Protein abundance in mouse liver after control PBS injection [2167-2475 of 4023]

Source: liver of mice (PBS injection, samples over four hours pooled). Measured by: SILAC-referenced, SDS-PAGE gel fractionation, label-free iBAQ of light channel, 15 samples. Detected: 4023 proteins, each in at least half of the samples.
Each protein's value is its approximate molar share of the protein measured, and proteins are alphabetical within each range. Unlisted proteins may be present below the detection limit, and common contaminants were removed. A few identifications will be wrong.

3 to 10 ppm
Abcf2
Abcf3
Abi1
Acad12
Acin1
Acot7
Add1
Adss1
Agt
Aifm2
Aip
Ak1
Akr1c20
Alas1
Aldoc
Ampd2
Ankfy1
Ap3b1
Ap3s1
Araf
Arfgef2
Arglu1
Armt1
Arsb
Aspa
Atp6v0c
Atpaf1
Bcap29
Bdh2
C1s1/C1s2
C5
C8b
C9
Capg
Cars2
Cask
Casp8
Casq1
Cav1
Ccar2
Ccdc124
Ccdc146
Ccdc186
Ccdc196
Ccdc22
Ccdc90b
Cdc5l
Cdk5
Cdk6
Cdv3
Chd4
Chid1
Chmp1b1
Chmp3
Cisd1
Ckap4
Cmpk2
Col6a1
Col6a2
Colgalt1
Commd8
Comtd1
Cops8
Cox4i1
Cr1l
Csk
Csnk1a1
Cul5
Dag1
Ddx17
Ddx39a
Ddx42
Ddx46
Dennd10
Dhrs7b
Dnajb12
Dnajc7
Dr1
Dtd1
Ecm1
Ecpas
Ecsit
Eif2b4
Elovl1
Eml2
Eml4
Enoph1
Enpep
Epb41l2
Epb41l5
Ermp1
Ero1b
Esyt1
Exosc3
F9
Faf1
Fam114a1
Fam114a2
Fam98b
Fars2
Fbxo22
Fbxo6
Fhl1
Fip1l1
Fkbp15
Flot1
Fndc3a
Fubp3
Gabarapl1
Gas2
Gbp9
Gcsh
Gfpt2
Gmfb
Gnb4
Gosr1
Gosr2
Hbs1l
Hdhd5
Herc4
Hexb
Hint1
Hip1r
Hmgcs1
Hnrnph1
Iars1
Icam1
Ighg1
Ipo9
Iqgap1
Irf3
Kcnh5
Lims2
Lpcat3
Lpin1
Lrrc47
Lrrfip2
Lsr
Lyn
Lzic
Maoa
Mbnl2
Mcur1
Mfn1
Mpp1
Mrpl13
Mrpl2
Mrpl37
Mrpl4
Mrpl47
Mrps18b
Msmo1
Msr1
mt-Nd2
Mtif2
Mtss1
Mvk
Myh11
Myl11
Myl6
Myo1e
Naa10
Naa25
Nanp
Napg
Nckap1
Nedd4l
Nek7
Nhlrc3
Nmnat1
Nmral1
Nnt
Nolc1
Nrap
Nt5c2
Nub1
Nudt8
Nufip2
Numa1
Numb
Nup93
Optn
Osbp
Osbpl8
Oxa1l
P01843, Ig lambda-1 chain C region
Pabpn1
Paip1
Parp1
Pex7
Pfkm
Pfn1
Pgghg
Pid1
Pik3ap1
Plxnb2
Polr2e
Ppip5k2
Ppp2r2a
Ppp2r5a
Ppp4r3a
Ppp6r3
Prkra
Prmt5
Prpf40a
Prune1
Psmg1
Ptgr1
Ptgs1
Ptp4a2
Ptpn11
Rab24
Rai14
Rbm15
Rbm25
Rbm39
Rbpms
Reep3
Rhoc
Rmnd1
Rpl35
Rprd1b
Rps12
Rps19
Rps23
Rps24
Rps27l
Rraga/Rragb
Rwdd1
Scfd2
Scyl1
Scyl2
Sdf2
Sdhc
Sec16b
Selenoi
Serpinf1
Serpinh1
Sf3a2
Sh3glb1
Slc2a9
Slc38a4
Slc6a12
Slc6a13
Slc7a2
Smap
Snta1
Snx4
Sorbs2
Spag9
Spart
Spcs1
Sptb
Srsf6
Ssrp1
Stab2
Stam
Stard4
Stk16
Stx8
Sult1c2
Supt16h
Supv3l1
Tbc1d17
Tbcb
Tbcel
Tefm
Tfrc
Tigar
Tjp1
Tjp2
Tmpo
Tns1
Top2b
Tor1a
Tor1b
Tpd52
Tradd
Trav6-4
Trip4
Trp53rka
Tspan4
Ttc19
Ttc39b
Ttc7b
Txlna
Uap1
Uba2
Uba7
Ube2l3
Uck1
Uros
Usp15
Usp4
Utrn
Vac14
Vamp7
Vbp1
Vnn1
Vps26c
Vti1b
Wasf2
Washc2
Xrcc6
Yars2
Zc3hav1
Znf326
Znrd2
Zyx